# ITIH2 Inter-alpha-trypsin inhibitor heavy chain 2, Equus caballus

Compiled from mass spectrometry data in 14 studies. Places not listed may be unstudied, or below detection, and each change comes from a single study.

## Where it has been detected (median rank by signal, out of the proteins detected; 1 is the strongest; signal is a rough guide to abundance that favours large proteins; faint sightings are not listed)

synovial fluid [rank 28 of 420 (2 studies, 18 to 37)]
deep digital flexor tendon [rank 110 of 3900 (1 study)]
superficial digital flexor tendon [rank 130 of 4600 (1 study)]
dental pulp [rank 63 of 880 (1 study)]
blood plasma [rank 22 of 110 (2 studies, 13 to 32)]
common digital extensor tendon [rank 250 of 3800 (1 study)]
peritoneal fluid [rank 45 of 100 (1 study)]
right atrium [rank 320 of 3900 (2 studies, 300 to 340)]
right ventricle [rank 420 of 4600 (1 study)]
left atrium [rank 390 of 3100 (3 studies, 310 to 470)]
uterine fluid [rank 160 of 360 (1 study)]
left ventricle [rank 510 of 3600 (2 studies, 510 to 520)]
articular cartilage [rank 680 of 3000 (1 study)]
endometrium [rank 840 of 2000 (1 study)]
myofibroblasts [rank 2200 of 3200 (1 study)]

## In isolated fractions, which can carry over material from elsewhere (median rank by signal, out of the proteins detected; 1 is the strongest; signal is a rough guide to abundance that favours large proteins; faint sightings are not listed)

blood plasma, depleted of abundant proteins [rank 25 of 930 (1 study)]
synovial fluid, depleted of abundant proteins [rank 17 of 280 (1 study)]

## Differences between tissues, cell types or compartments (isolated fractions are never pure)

deep digital flexor tendon vs common digital extensor tendon — Equus caballus — 2.6-fold higher (n=19)
superficial digital flexor tendon vs common digital extensor tendon — Equus caballus — 2.2-fold higher (n=19)